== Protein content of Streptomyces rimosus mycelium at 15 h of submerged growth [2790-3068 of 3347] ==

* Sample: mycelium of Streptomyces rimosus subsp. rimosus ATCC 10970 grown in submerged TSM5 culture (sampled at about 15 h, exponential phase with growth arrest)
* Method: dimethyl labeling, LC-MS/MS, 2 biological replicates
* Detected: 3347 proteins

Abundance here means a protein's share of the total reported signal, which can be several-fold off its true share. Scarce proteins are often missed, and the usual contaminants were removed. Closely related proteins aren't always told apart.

CP048261.1_prot_QST80411.1_1922 (L-threonine dehydrogenase): 2.2 ppm, found in 1 of 2; CP048261.1_prot_QST83236.1_5217 (ABC transporter ATP-binding protein): 2.2 ppm, found in 1 of 2; CP048261.1_prot_QST83319.1_5313 (DUF1003 domain-containing protein): 2.2 ppm; CP048261.1_prot_QST82001.1_3783 (DUF4291 domain-containing protein): 2.2 ppm, found in 1 of 2; CP048261.1_prot_QST85896.1_2798 (2Fe-2S iron-sulfur cluster binding domain-containing protein): 2.2 ppm; CP048261.1_prot_QST82094.1_3896 (ABC transporter permease): 2.2 ppm, found in 1 of 2; metE (5-methyltetrahydropteroyltriglutamate--homocysteine S-methyltransferase): 2.2 ppm, found in 1 of 2; CP048261.1_prot_QST81641.1_3371 (TetR/AcrR family transcriptional regulator): 2.2 ppm, found in 1 of 2; CP048261.1_prot_QST85510.1_7944 (TetR/AcrR family transcriptional regulator): 2.2 ppm, found in 1 of 2; CP048261.1_prot_QST80877.1_2466 (hypothetical protein): 2.2 ppm, found in 1 of 2; CP048261.1_prot_QST83217.1_5197 (TetR/AcrR family transcriptional regulator): 2.2 ppm, found in 1 of 2; CP048261.1_prot_QST81304.1_2982 (sodium:solute symporter family protein): 2.2 ppm; CP048261.1_prot_QST81606.1_3328 (hypothetical protein): 2.2 ppm, found in 1 of 2; CP048261.1_prot_QST81281.1_2955 (FadR family transcriptional regulator): 2.2 ppm; CP048261.1_prot_QST84804.1_7046 (NADPH:quinone oxidoreductase family protein): 2.2 ppm, found in 1 of 2; CP048261.1_prot_QST80980.1_2593 (winged helix-turn-helix transcriptional regulator): 2.2 ppm.
CP048261.1_prot_QST81045.1_2673 (sugar kinase): 2.2 ppm, found in 1 of 2; CP048261.1_prot_QST84467.1_6644 (SDR family oxidoreductase): 2.2 ppm, found in 1 of 2; CP048261.1_prot_QST84878.1_7139 (lactate utilization protein C): 2.2 ppm, found in 1 of 2; CP048261.1_prot_QST79675.1_1066 (ATP/GTP-binding protein): 2.1 ppm, found in 1 of 2; CP048261.1_prot_QST84638.1_6855 (FUSC family protein): 2.1 ppm, found in 1 of 2; CP048261.1_prot_QST80656.1_2211 (GNAT family N-acetyltransferase): 2.1 ppm, found in 1 of 2; CP048261.1_prot_QST85866.1_2581 (amidinotransferase): 2.1 ppm, found in 1 of 2; CP048261.1_prot_QST82357.1_4194 (FAD-dependent monooxygenase): 2.1 ppm, found in 1 of 2; CP048261.1_prot_QST84789.1_7031 (ergothioneine biosynthesis protein EgtB): 2.1 ppm, found in 1 of 2; CP048261.1_prot_QST81226.1_2892 (LysR family transcriptional regulator): 2.1 ppm, found in 1 of 2; CP048261.1_prot_QST80706.1_2272 (peptidase M75 family protein): 2.1 ppm, found in 1 of 2; CP048261.1_prot_QST82000.1_3782 (isopenicillin N synthase family oxygenase): 2.1 ppm, found in 1 of 2; CP048261.1_prot_QST82402.1_4250 (metal-dependent hydrolase): 2.1 ppm, found in 1 of 2; CP048261.1_prot_QST83124.1_5084 (ABC transporter permease): 2.1 ppm, found in 1 of 2; CP048261.1_prot_QST85236.1_7607 (TetR family transcriptional regulator): 2.1 ppm, found in 1 of 2; CP048261.1_prot_QST85517.1_7952 (TetR/AcrR family transcriptional regulator): 2.1 ppm, found in 1 of 2.
CP048261.1_prot_QST85781.1_1895 (protoheme IX farnesyltransferase): 2.1 ppm, found in 1 of 2; CP048261.1_prot_QST80325.1_1822 (class II aldolase/adducin family protein): 2 ppm, found in 1 of 2; CP048261.1_prot_QST81456.1_3156 (hypothetical protein): 2 ppm, found in 1 of 2; CP048261.1_prot_QST83823.1_5890 (RidA family protein): 2 ppm, found in 1 of 2; CP048261.1_prot_QST81181.1_2839 (integrase): 2 ppm, found in 1 of 2; hrpB (ATP-dependent helicase HrpB): 2 ppm, found in 1 of 2; CP048261.1_prot_QST81834.1_3593 (protein kinase): 2 ppm; CP048261.1_prot_QST85428.1_7846 (D-alanyl-D-alanine carboxypeptidase): 2 ppm, found in 1 of 2; CP048261.1_prot_QST84509.1_6696 (monooxygenase): 2 ppm; CP048261.1_prot_QST82709.1_4605 (MerR family transcriptional regulator): 2 ppm, found in 1 of 2; CP048261.1_prot_QST85399.1_7809 (non-ribosomal peptide synthetase): 2 ppm, found in 1 of 2; CP048261.1_prot_QST82681.1_4573 (spheroidene monooxygenase): 2 ppm, found in 1 of 2; CP048261.1_prot_QST82398.1_4246 (9-cis-epoxycarotenoid dioxygenase): 2 ppm, found in 1 of 2; CP048261.1_prot_QST80703.1_2268 (Htaa domain protein): 2 ppm, found in 1 of 2; cynS (cyanase): 2 ppm, found in 1 of 2; CP048261.1_prot_QST81840.1_3600 (hypothetical protein): 2 ppm, found in 1 of 2.
CP048261.1_prot_QST80907.1_2500 (DoxX family protein): 2 ppm, found in 1 of 2; CP048261.1_prot_QST81314.1_2996 (HAMP domain-containing histidine kinase): 2 ppm, found in 1 of 2; CP048261.1_prot_QST82256.1_4083 (NAD-dependent epimerase/dehydratase family protein): 2 ppm, found in 1 of 2; CP048261.1_prot_QST81962.1_3736 (NADH-quinone oxidoreductase subunit M): 2 ppm, found in 1 of 2; CP048261.1_prot_QST81759.1_3503 (isocitrate lyase/phosphoenolpyruvate mutase family protein): 1.9 ppm, found in 1 of 2; CP048261.1_prot_QST85815.1_2176 (DUF4240 domain-containing protein): 1.9 ppm; CP048261.1_prot_QST86153.1_5045 (TetR/AcrR family transcriptional regulator): 1.9 ppm, found in 1 of 2; CP048261.1_prot_QST85413.1_7823 (FAD-dependent oxidoreductase): 1.9 ppm; CP048262.1_prot_QST86673.1_177 (HAD family hydrolase): 1.9 ppm, found in 1 of 2; CP048261.1_prot_QST83406.1_5408 (TetR/AcrR family transcriptional regulator): 1.9 ppm, found in 1 of 2; CP048261.1_prot_QST85336.1_7729 (NIPSNAP family protein): 1.9 ppm, found in 1 of 2; CP048261.1_prot_QST84987.1_7280 (protein kinase/lanthionine synthetase C family protein): 1.9 ppm, found in 1 of 2; CP048261.1_prot_QST84735.1_6976 (SDR family oxidoreductase): 1.9 ppm, found in 1 of 2; CP048261.1_prot_QST80144.1_1608 (phosphotransferase family protein): 1.9 ppm, found in 1 of 2; CP048261.1_prot_QST80290.1_1786 (FadR family transcriptional regulator): 1.9 ppm, found in 1 of 2; CP048261.1_prot_QST83072.1_5022 (isocitrate lyase/phosphoenolpyruvate mutase family protein): 1.9 ppm, found in 1 of 2.
CP048261.1_prot_QST80992.1_2609 (TetR/AcrR family transcriptional regulator): 1.9 ppm, found in 1 of 2; CP048261.1_prot_QST84377.1_6545 (carboxylesterase family protein): 1.9 ppm, found in 1 of 2; CP048261.1_prot_QST80823.1_2403 (maleylpyruvate isomerase family mycothiol-dependent enzyme): 1.9 ppm, found in 1 of 2; CP048261.1_prot_QST81073.1_2707 (hypothetical protein): 1.9 ppm, found in 1 of 2; CP048261.1_prot_QST82676.1_4565 (response regulator transcription factor): 1.9 ppm, found in 1 of 2; malQ (4-alpha-glucanotransferase): 1.9 ppm, found in 1 of 2; CP048261.1_prot_QST82359.1_4196 (TetR family transcriptional regulator): 1.9 ppm, found in 1 of 2; CP048261.1_prot_QST81244.1_2911 (helix-turn-helix domain-containing protein): 1.9 ppm, found in 1 of 2; CP048261.1_prot_QST85646.1_792 (SMP-30/gluconolactonase/LRE family protein): 1.9 ppm; CP048261.1_prot_QST85195.1_7559 (nitrate reductase subunit alpha): 1.9 ppm, found in 1 of 2; cbiE (precorrin-6y C5,15-methyltransferase (decarboxylating) subunit CbiE): 1.8 ppm, found in 1 of 2; CP048261.1_prot_QST83267.1_5252 ((deoxy)nucleoside triphosphate pyrophosphohydrolase): 1.8 ppm, found in 1 of 2; CP048261.1_prot_QST83423.1_5429 (TetR/AcrR family transcriptional regulator): 1.8 ppm, found in 1 of 2; CP048261.1_prot_QST81207.1_2869 (copper-translocating P-type ATPase): 1.8 ppm, found in 1 of 2; CP048261.1_prot_QST84308.1_6466 (catalase): 1.8 ppm, found in 1 of 2; CP048261.1_prot_QST84517.1_6707 (hypothetical protein): 1.8 ppm, found in 1 of 2.
CP048261.1_prot_QST85469.1_7894 (TetR/AcrR family transcriptional regulator): 1.8 ppm, found in 1 of 2; CP048261.1_prot_QST82113.1_3919 (phosphoribosylamine--glycine ligase): 1.8 ppm, found in 1 of 2; CP048261.1_prot_QST82795.1_4705 (FAD-binding oxidoreductase): 1.8 ppm, found in 1 of 2; CP048261.1_prot_QST85754.1_1671 (pyridoxamine 5-phosphate oxidase family protein): 1.8 ppm, found in 1 of 2; CP048261.1_prot_QST84396.1_6565 (TerD family protein): 1.8 ppm, found in 1 of 2; CP048261.1_prot_QST80159.1_1627 (hypothetical protein): 1.8 ppm; CP048261.1_prot_QST80156.1_1623 (acyl-CoA dehydrogenase): 1.8 ppm, found in 1 of 2; CP048261.1_prot_QST83832.1_5900 (GNAT family N-acetyltransferase): 1.8 ppm, found in 1 of 2; CP048261.1_prot_QST82345.1_4182 (penicillin-binding protein): 1.8 ppm, found in 1 of 2; CP048261.1_prot_QST78891.1_137 (dienelactone hydrolase family protein): 1.8 ppm, found in 1 of 2; CP048261.1_prot_QST82137.1_3949 (tryptophan 2,3-dioxygenase): 1.8 ppm, found in 1 of 2; CP048261.1_prot_QST79231.1_552 (hypothetical protein): 1.8 ppm, found in 1 of 2; htpX (zinc metalloprotease HtpX): 1.8 ppm, found in 1 of 2; CP048261.1_prot_QST82948.1_4877 (hypothetical protein): 1.8 ppm, found in 1 of 2; CP048261.1_prot_QST82901.1_4823 (ROK family protein): 1.7 ppm, found in 1 of 2; CP048261.1_prot_QST82807.1_4718 (DUF2516 family protein): 1.7 ppm, found in 1 of 2.
CP048261.1_prot_QST83009.1_4949 (helix-turn-helix transcriptional regulator): 1.7 ppm, found in 1 of 2; CP048261.1_prot_QST81191.1_2850 (ABC transporter permease): 1.7 ppm, found in 1 of 2; CP048261.1_prot_QST85888.1_2732 (hypothetical protein): 1.7 ppm; CP048261.1_prot_QST79355.1_691 (nuclear transport factor 2 family protein): 1.7 ppm, found in 1 of 2; CP048261.1_prot_QST85864.1_2571 (hypothetical protein): 1.7 ppm, found in 1 of 2; CP048261.1_prot_QST85631.1_671 (NAD(P)-dependent alcohol dehydrogenase): 1.7 ppm, found in 1 of 2; CP048261.1_prot_QST81228.1_2894 (hypothetical protein): 1.7 ppm, found in 1 of 2; CP048261.1_prot_QST85939.1_3133 (metallopeptidase family protein): 1.7 ppm, found in 1 of 2; CP048261.1_prot_QST82465.1_4320 (AAA family ATPase): 1.7 ppm, found in 1 of 2; CP048261.1_prot_QST82056.1_3849 (acetoin utilization protein AcuC): 1.7 ppm, found in 1 of 2; CP048261.1_prot_QST82278.1_4107 (alpha-ketoacid dehydrogenase subunit beta): 1.7 ppm, found in 1 of 2; CP048261.1_prot_QST82285.1_4115 (hypothetical protein): 1.7 ppm, found in 1 of 2; CP048261.1_prot_QST84910.1_7183: 1.7 ppm, found in 1 of 2; CP048261.1_prot_QST84966.1_7250 (TetR family transcriptional regulator): 1.7 ppm, found in 1 of 2; CP048261.1_prot_QST86392.1_6950 (erythromycin esterase family protein): 1.7 ppm, found in 1 of 2; treZ (malto-oligosyltrehalose trehalohydrolase): 1.7 ppm.
aph(3)-VIII (aminoglycoside O-phosphotransferase APH(3)-VIII): 1.7 ppm, found in 1 of 2; CP048261.1_prot_QST85364.1_7765 (cobyrinate a,c-diamide synthase): 1.7 ppm, found in 1 of 2; CP048261.1_prot_QST84006.1_6106 (tryptophan 7-halogenase): 1.7 ppm, found in 1 of 2; CP048261.1_prot_QST83954.1_6036 (hypothetical protein): 1.7 ppm, found in 1 of 2; CP048261.1_prot_QST79653.1_1042 (PRC-barrel domain containing protein): 1.7 ppm, found in 1 of 2; thiD (bifunctional hydroxymethylpyrimidine kinase/phosphomethylpyrimidine kinase): 1.7 ppm, found in 1 of 2; CP048261.1_prot_QST85596.1_293 (penicillin-binding protein): 1.7 ppm, found in 1 of 2; CP048261.1_prot_QST81020.1_2643 (Uma2 family endonuclease): 1.7 ppm, found in 1 of 2; CP048261.1_prot_QST84689.1_6918 (alpha/beta hydrolase): 1.7 ppm, found in 1 of 2; CP048261.1_prot_QST82910.1_4833 (SDR family oxidoreductase): 1.7 ppm, found in 1 of 2; CP048261.1_prot_QST83567.1_5599 (cholesterol esterase): 1.7 ppm, found in 1 of 2; CP048261.1_prot_QST86514.1_7864 (TetR/AcrR family transcriptional regulator): 1.7 ppm, found in 1 of 2; CP048261.1_prot_QST83595.1_5629 (MFS transporter): 1.7 ppm, found in 1 of 2; CP048261.1_prot_QST84580.1_6783 (PH domain-containing protein): 1.7 ppm, found in 1 of 2; CP048262.1_prot_QST86705.1_213 (aminotransferase class III-fold pyridoxal phosphate-dependent enzyme): 1.6 ppm, found in 1 of 2; CP048261.1_prot_QST85642.1_718 (non-ribosomal peptide synthetase): 1.6 ppm, found in 1 of 2.
CP048261.1_prot_QST79011.1_280 (alpha/beta hydrolase): 1.6 ppm, found in 1 of 2; ruvB (Holliday junction branch migration DNA helicase RuvB): 1.6 ppm, found in 1 of 2; CP048261.1_prot_QST86116.1_4743 (ABC transporter substrate-binding protein): 1.6 ppm, found in 1 of 2; CP048261.1_prot_QST82334.1_4171 (hypothetical protein): 1.6 ppm, found in 1 of 2; CP048261.1_prot_QST80984.1_2599 (cupin): 1.6 ppm, found in 1 of 2; CP048261.1_prot_QST81634.1_3364 (N-acetyltransferase): 1.6 ppm, found in 1 of 2; CP048261.1_prot_QST83483.1_5504 (HD domain-containing protein): 1.6 ppm, found in 1 of 2; CP048261.1_prot_QST79622.1_1008 (TetR/AcrR family transcriptional regulator): 1.6 ppm, found in 1 of 2; CP048261.1_prot_QST84273.1_6427 (DUF3962 domain-containing protein): 1.6 ppm, found in 1 of 2; CP048261.1_prot_QST85587.1_197 (hypothetical protein): 1.6 ppm, found in 1 of 2; CP048261.1_prot_QST79589.1_967 (amino acid permease): 1.6 ppm, found in 1 of 2; CP048262.1_prot_QST86627.1_124 (hypothetical protein): 1.6 ppm, found in 1 of 2; galT (galactose-1-phosphate uridylyltransferase): 1.6 ppm, found in 1 of 2; CP048261.1_prot_QST80908.1_2501 (hypothetical protein): 1.6 ppm; CP048261.1_prot_QST84333.1_6496 (ribonuclease): 1.6 ppm, found in 1 of 2; CP048261.1_prot_QST85878.1_2667 (helix-turn-helix domain-containing protein): 1.6 ppm, found in 1 of 2.
CP048261.1_prot_QST79080.1_366 (SpoIIE family protein phosphatase): 1.6 ppm, found in 1 of 2; CP048261.1_prot_QST79436.1_784 (Lrp/AsnC family transcriptional regulator): 1.6 ppm, found in 1 of 2; CP048261.1_prot_QST80649.1_2204 (response regulator transcription factor): 1.6 ppm, found in 1 of 2; CP048261.1_prot_QST82307.1_4143 (DUF881 domain-containing protein): 1.6 ppm, found in 1 of 2; CP048261.1_prot_QST83428.1_5435 (DUF190 domain-containing protein): 1.6 ppm, found in 1 of 2; CP048261.1_prot_QST83073.1_5023 (carboxymuconolactone decarboxylase family protein): 1.5 ppm; CP048261.1_prot_QST83603.1_5638 (glycosyltransferase family 1 protein): 1.5 ppm, found in 1 of 2; CP048261.1_prot_QST79073.1_358 (PLP-dependent aminotransferase family protein): 1.5 ppm, found in 1 of 2; CP048261.1_prot_QST86149.1_5019 (hypothetical protein): 1.5 ppm, found in 1 of 2; CP048261.1_prot_QST79282.1_606 (hypothetical protein): 1.5 ppm; CP048261.1_prot_QST81625.1_3354 (L,D-transpeptidase family protein): 1.5 ppm, found in 1 of 2; CP048261.1_prot_QST83903.1_5981 (amino acid ABC transporter permease): 1.5 ppm, found in 1 of 2; CP048261.1_prot_QST79484.1_843 (type I polyketide synthase): 1.5 ppm, found in 1 of 2; CP048261.1_prot_QST85343.1_7737 (GNAT family N-acetyltransferase): 1.5 ppm, found in 1 of 2; CP048261.1_prot_QST81564.1_3277 (phospholipid carrier-dependent glycosyltransferase): 1.5 ppm, found in 1 of 2; CP048261.1_prot_QST84453.1_6627 (arginase family protein): 1.5 ppm, found in 1 of 2.
CP048261.1_prot_QST79684.1_1076 (IclR family transcriptional regulator): 1.5 ppm, found in 1 of 2; CP048261.1_prot_QST80654.1_2209 (TetR/AcrR family transcriptional regulator): 1.5 ppm, found in 1 of 2; CP048261.1_prot_QST85443.1_7867 (aldolase): 1.5 ppm, found in 1 of 2; CP048261.1_prot_QST86484.1_7668 (GMC family oxidoreductase): 1.5 ppm, found in 1 of 2; CP048261.1_prot_QST84376.1_6544 (DUF1992 domain-containing protein): 1.5 ppm, found in 1 of 2; CP048261.1_prot_QST86476.1_7589 (nuclear transport factor 2 family protein): 1.5 ppm, found in 1 of 2; CP048261.1_prot_QST83259.1_5243 (type II toxin-antitoxin system Phd/YefM family antitoxin): 1.5 ppm, found in 1 of 2; ybeY (rRNA maturation RNase YbeY): 1.5 ppm, found in 1 of 2; CP048261.1_prot_QST86044.1_4023 (LCP family protein): 1.5 ppm, found in 1 of 2; CP048261.1_prot_QST79856.1_1282 (TetR family transcriptional regulator): 1.5 ppm, found in 1 of 2; CP048261.1_prot_QST84346.1_6511 (RidA family protein): 1.5 ppm, found in 1 of 2; CP048261.1_prot_QST84998.1_7294 (serine protease): 1.5 ppm, found in 1 of 2; CP048261.1_prot_QST81216.1_2880 (aminopeptidase): 1.5 ppm, found in 1 of 2; CP048261.1_prot_QST80071.1_1523 (hypothetical protein): 1.4 ppm, found in 1 of 2; CP048261.1_prot_QST79229.1_550 (hypothetical protein): 1.4 ppm; CP048261.1_prot_QST84741.1_6983 (restriction endonuclease): 1.4 ppm, found in 1 of 2.
CP048261.1_prot_QST84321.1_6480 (TetR family transcriptional regulator): 1.4 ppm, found in 1 of 2; CP048261.1_prot_QST84507.1_6694 (winged helix-turn-helix transcriptional regulator): 1.4 ppm, found in 1 of 2; CP048261.1_prot_QST82331.1_4168 (GNAT family N-acetyltransferase): 1.4 ppm, found in 1 of 2; CP048261.1_prot_QST79010.1_279 (TetR/AcrR family transcriptional regulator): 1.4 ppm; CP048261.1_prot_QST83144.1_5108 (hypothetical protein): 1.4 ppm, found in 1 of 2; CP048261.1_prot_QST83583.1_5615 (YihY/virulence factor BrkB family protein): 1.4 ppm, found in 1 of 2; CP048261.1_prot_QST86246.1_5854 (iron ABC transporter permease): 1.4 ppm, found in 1 of 2; CP048261.1_prot_QST83482.1_5503 (ATP-binding cassette domain-containing protein): 1.4 ppm, found in 1 of 2; CP048261.1_prot_QST80358.1_1861 (TetR/AcrR family transcriptional regulator): 1.4 ppm, found in 1 of 2; CP048261.1_prot_QST83687.1_5736 (PucR family transcriptional regulator): 1.4 ppm, found in 1 of 2; CP048261.1_prot_QST82586.1_4465 (hypothetical protein): 1.4 ppm, found in 1 of 2; CP048261.1_prot_QST81170.1_2820 (globin): 1.4 ppm, found in 1 of 2; CP048261.1_prot_QST80712.1_2280 (rRNA methyltransferase): 1.4 ppm, found in 1 of 2; CP048261.1_prot_QST82865.1_4780 (NUDIX hydrolase): 1.4 ppm, found in 1 of 2; CP048261.1_prot_QST84938.1_7216 (helix-turn-helix domain-containing protein): 1.4 ppm, found in 1 of 2; CP048261.1_prot_QST83105.1_5061 (hypothetical protein): 1.3 ppm, found in 1 of 2.
CP048261.1_prot_QST83014.1_4955 (MerR family transcriptional regulator): 1.3 ppm, found in 1 of 2; CP048261.1_prot_QST86364.1_6735 (hypothetical protein): 1.3 ppm, found in 1 of 2; CP048261.1_prot_QST82887.1_4807 (AraC family transcriptional regulator): 1.3 ppm, found in 1 of 2; CP048261.1_prot_QST85353.1_7749 (TetR/AcrR family transcriptional regulator): 1.3 ppm, found in 1 of 2; CP048261.1_prot_QST80236.1_1723 (nucleotidyltransferase): 1.3 ppm, found in 1 of 2; CP048261.1_prot_QST81582.1_3298 (cysteine hydrolase): 1.3 ppm, found in 1 of 2; CP048261.1_prot_QST85176.1_7538 (acyl carrier protein): 1.3 ppm, found in 1 of 2; CP048261.1_prot_QST84608.1_6821 (SIS domain-containing protein): 1.3 ppm; CP048261.1_prot_QST80333.1_1831 (VOC family protein): 1.3 ppm, found in 1 of 2; CP048261.1_prot_QST80310.1_1807 (glycoside hydrolase family 15 protein): 1.3 ppm, found in 1 of 2; CP048261.1_prot_QST85388.1_7792 (PLP-dependent aminotransferase family protein): 1.3 ppm, found in 1 of 2; CP048261.1_prot_QST84409.1_6578 (TetR/AcrR family transcriptional regulator): 1.3 ppm, found in 1 of 2; CP048261.1_prot_QST79785.1_1196 (antitoxin): 1.3 ppm; CP048261.1_prot_QST81576.1_3290 (TetR/AcrR family transcriptional regulator): 1.3 ppm, found in 1 of 2; CP048261.1_prot_QST82783.1_4690 (GNAT family N-acetyltransferase): 1.3 ppm, found in 1 of 2; CP048261.1_prot_QST81843.1_3603 (response regulator transcription factor): 1.3 ppm, found in 1 of 2.
CP048261.1_prot_QST86461.1_7449 (hypothetical protein): 1.3 ppm, found in 1 of 2; CP048261.1_prot_QST81650.1_3383 (TetR/AcrR family transcriptional regulator): 1.3 ppm, found in 1 of 2; rodA (rod shape-determining protein RodA): 1.2 ppm, found in 1 of 2; CP048261.1_prot_QST81575.1_3289 (MMPL family transporter): 1.2 ppm, found in 1 of 2; CP048261.1_prot_QST84145.1_6270 (alpha/beta fold hydrolase): 1.2 ppm, found in 1 of 2; CP048261.1_prot_QST85810.1_2142 (hypothetical protein): 1.2 ppm, found in 1 of 2; CP048261.1_prot_QST82793.1_4703 (phosphatase PAP2 family protein): 1.2 ppm, found in 1 of 2; CP048261.1_prot_QST84158.1_6287 (amino acid permease): 1.2 ppm; CP048261.1_prot_QST79793.1_1205 (CsbD family protein): 1.2 ppm, found in 1 of 2; CP048261.1_prot_QST82730.1_4629 (TetR/AcrR family transcriptional regulator): 1.2 ppm, found in 1 of 2; CP048261.1_prot_QST83991.1_6083 (PucR family transcriptional regulator): 1.2 ppm, found in 1 of 2; CP048261.1_prot_QST80572.1_2108 (sensor histidine kinase): 1.2 ppm, found in 1 of 2; CP048261.1_prot_QST82068.1_3862 (hypothetical protein): 1.2 ppm, found in 1 of 2; CP048261.1_prot_QST82521.1_4386 (RNA polymerase sigma factor SigF): 1.2 ppm, found in 1 of 2; CP048261.1_prot_QST80716.1_2285 (SDR family oxidoreductase): 1.2 ppm, found in 1 of 2; CP048261.1_prot_QST84210.1_6352 (glycosyltransferase): 1.2 ppm, found in 1 of 2.
CP048261.1_prot_QST84905.1_7178 (Lrp/AsnC family transcriptional regulator): 1.2 ppm, found in 1 of 2; CP048261.1_prot_QST81164.1_2814 (hypothetical protein): 1.2 ppm, found in 1 of 2; CP048261.1_prot_QST80428.1_1944 (hypothetical protein): 1.2 ppm, found in 1 of 2; CP048261.1_prot_QST81182.1_2840 (AAA family ATPase): 1.2 ppm, found in 1 of 2; CP048261.1_prot_QST85735.1_1576 (long-chain fatty acid--CoA ligase): 1.2 ppm, found in 1 of 2; mreC (rod shape-determining protein MreC): 1.2 ppm, found in 1 of 2; CP048261.1_prot_QST80193.1_1675 (SDR family oxidoreductase): 1.2 ppm, found in 1 of 2; CP048261.1_prot_QST86464.1_7472 (GAF and ANTAR domain-containing protein): 1.2 ppm, found in 1 of 2; CP048261.1_prot_QST82897.1_4819 (diguanylate cyclase): 1.2 ppm, found in 1 of 2; CP048261.1_prot_QST80079.1_1532 (IclR family transcriptional regulator): 1.2 ppm, found in 1 of 2; CP048261.1_prot_QST84687.1_6916 (Gfo/Idh/MocA family oxidoreductase): 1.2 ppm, found in 1 of 2; CP048261.1_prot_QST86344.1_6613 (M55 family metallopeptidase): 1.2 ppm; CP048261.1_prot_QST82712.1_4608 (threonine/serine exporter family protein): 1.1 ppm, found in 1 of 2; CP048261.1_prot_QST83804.1_5869 (NADAR family protein): 1.1 ppm, found in 1 of 2; CP048261.1_prot_QST78908.1_156 (TetR/AcrR family transcriptional regulator): 1.1 ppm, found in 1 of 2; CP048261.1_prot_QST79682.1_1073 (TetR/AcrR family transcriptional regulator): 1.1 ppm, found in 1 of 2.
CP048261.1_prot_QST80669.1_2228 (extracellular solute-binding protein): 1.1 ppm, found in 1 of 2; CP048261.1_prot_QST79826.1_1251 (AAA family ATPase): 1.1 ppm, found in 1 of 2; CP048261.1_prot_QST79514.1_878 (Mut7-C ubiquitin/RNAse domain-containing protein): 1.1 ppm, found in 1 of 2; CP048261.1_prot_QST85396.1_7805 (DNA-binding protein): 1.1 ppm, found in 1 of 2; CP048261.1_prot_QST81638.1_3368 (MarR family transcriptional regulator): 1.1 ppm, found in 1 of 2; CP048261.1_prot_QST82890.1_4812 (hypothetical protein): 1.1 ppm, found in 1 of 2; CP048261.1_prot_QST80875.1_2464 (DUF2000 domain-containing protein): 1.1 ppm, found in 1 of 2; CP048261.1_prot_QST80089.1_1543 (hypothetical protein): 1.1 ppm, found in 1 of 2; CP048261.1_prot_QST86271.1_6079 (DUF3159 domain-containing protein): 1.1 ppm, found in 1 of 2; CP048261.1_prot_QST81219.1_2884 (haloacid dehalogenase): 1.1 ppm, found in 1 of 2; CP048261.1_prot_QST86472.1_7564 (glycoside hydrolase family 15 protein): 1.1 ppm, found in 1 of 2; CP048261.1_prot_QST79344.1_675 (aminoglycoside phosphotransferase family protein): 1.1 ppm, found in 1 of 2; CP048261.1_prot_QST84230.1_6376 (ABC transporter ATP-binding protein): 1.1 ppm, found in 1 of 2; CP048261.1_prot_QST79051.1_329 (M20 family metallopeptidase): 1.1 ppm, found in 1 of 2; CP048261.1_prot_QST85319.1_7707 (GNAT family N-acetyltransferase): 1.1 ppm, found in 1 of 2; CP048261.1_prot_QST85703.1_1245 (serine/threonine protein kinase): 1.1 ppm, found in 1 of 2.
CP048261.1_prot_QST78807.1_34 (class I SAM-dependent methyltransferase): 1.1 ppm, found in 1 of 2; CP048261.1_prot_QST80162.1_1630 (Zn-dependent alcohol dehydrogenase): 1.1 ppm, found in 1 of 2; CP048261.1_prot_QST83651.1_5693 (AAA domain-containing protein): 1.1 ppm, found in 1 of 2; CP048261.1_prot_QST79808.1_1227 (cupin domain-containing protein): 1.1 ppm, found in 1 of 2; CP048261.1_prot_QST86495.1_7753 (hypothetical protein): 1 ppm; CP048261.1_prot_QST84359.1_6526 (LysR family transcriptional regulator): 1 ppm, found in 1 of 2; CP048261.1_prot_QST83788.1_5851 (phosphatidate cytidylyltransferase): 1 ppm, found in 1 of 2; CP048262.1_prot_QST86781.1_174 (AAA family ATPase): 1 ppm, found in 1 of 2; CP048261.1_prot_QST86166.1_5170 (response regulator): 1 ppm, found in 1 of 2; CP048261.1_prot_QST81198.1_2857 (DUF2218 domain-containing protein): 1 ppm, found in 1 of 2; CP048261.1_prot_QST86113.1_4692 (ATP/GTP-binding protein): 1 ppm, found in 1 of 2; CP048261.1_prot_QST81259.1_2926 (spermine synthase): 1 ppm, found in 1 of 2; CP048261.1_prot_QST83594.1_5628 (TetR/AcrR family transcriptional regulator): 1 ppm, found in 1 of 2; CP048261.1_prot_QST79946.1_1385 (3-5 exonuclease): 1 ppm, found in 1 of 2; thiS (sulfur carrier protein ThiS): 1 ppm; CP048261.1_prot_QST80906.1_2499 (VOC family protein): 1 ppm, found in 1 of 2.
CP048261.1_prot_QST84225.1_6371 (metallophosphoesterase): 1 ppm, found in 1 of 2; CP048261.1_prot_QST85409.1_7819 (ATP-dependent DNA ligase): 0.99 ppm, found in 1 of 2; CP048261.1_prot_QST79501.1_862 (RidA family protein): 0.99 ppm, found in 1 of 2; paaB (1,2-phenylacetyl-CoA epoxidase subunit B): 0.98 ppm, found in 1 of 2; CP048261.1_prot_QST82540.1_4409 (aminoglycoside phosphotransferase family protein): 0.98 ppm, found in 1 of 2; CP048262.1_prot_QST86557.1_34 (LysR family transcriptional regulator): 0.96 ppm, found in 1 of 2; CP048261.1_prot_QST81791.1_3541 (tetratricopeptide repeat protein): 0.96 ppm, found in 1 of 2.